# thrS (Threonine--tRNA ligase), Akkermansia muciniphila [B2UMJ4]

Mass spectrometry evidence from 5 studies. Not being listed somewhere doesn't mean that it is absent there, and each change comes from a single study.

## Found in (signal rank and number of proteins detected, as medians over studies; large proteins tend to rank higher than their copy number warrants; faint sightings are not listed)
- cultured cells [rank 230 of 1400 (3 studies, 73 to 230)]
- feces (Mus musculus with Bacteroides caecimuris with Akkermansia muciniphila) [rank 2700 of 3900 (1 study)]

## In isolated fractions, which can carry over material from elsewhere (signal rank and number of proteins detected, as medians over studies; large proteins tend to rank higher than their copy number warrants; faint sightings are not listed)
- cultured cells, EV-free supernatant [rank 110 of 1000 (1 study)]

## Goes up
- added Akkermansia muciniphila vs Bacteroides caecimuris alone, in control mice — feces of gnotobiotic mice colonized with Bacteroides caecimuris — quantified only in wild type, +Akkermansia (n=6)
- added Akkermansia muciniphila vs Bacteroides caecimuris alone, in Hsp60-deleted mice — feces of gnotobiotic mice colonized with Bacteroides caecimuris — quantified only in Hsp60 deletion, +Akkermansia (n=6)

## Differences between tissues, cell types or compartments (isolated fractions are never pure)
- extracellular vesicles vs EV-free supernatant — secreted fractions of Akkermansia muciniphila culture medium — 14× lower (n=3)